PG 18:1_18:0

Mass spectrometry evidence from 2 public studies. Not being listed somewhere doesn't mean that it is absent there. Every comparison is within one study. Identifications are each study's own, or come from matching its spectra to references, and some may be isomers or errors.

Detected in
- blood serum (Mus musculus): 1 study

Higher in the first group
- high-fat diet vs chow diet, both with plain water, in serum of adult male C57BL/6 mice: 3.2-fold (n=11)

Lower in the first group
- esophageal adenocarcinoma vs healthy normal esophagus, in esophageal biopsy tissue from patients: 3.7-fold (n=10)